Rattus norvegicus Bclaf3, BCLAF1 and THRAP3 family member 3 [B2GUW9]

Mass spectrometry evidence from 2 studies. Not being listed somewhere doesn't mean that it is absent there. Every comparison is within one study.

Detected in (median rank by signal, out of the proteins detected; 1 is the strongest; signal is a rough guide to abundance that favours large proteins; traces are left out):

- primitive heart tube: #3800 of 7100 (1 study)
- heart primordium: #3900 of 7200 (1 study)
- INS-1E cells: #5900 of 10000 (1 study)

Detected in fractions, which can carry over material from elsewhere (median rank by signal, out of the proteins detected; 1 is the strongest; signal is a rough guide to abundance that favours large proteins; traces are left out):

- INS-1E cells, nucleus: #1900 of 9300 (1 study)

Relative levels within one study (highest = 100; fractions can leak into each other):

- fractions of INS-1E cells: nucleus 100, whole 11, membranes 6

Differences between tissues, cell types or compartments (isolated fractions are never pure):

- nucleus vs total lysate [Rattus norvegicus INS-1E cells]: 8.4× higher (n=3)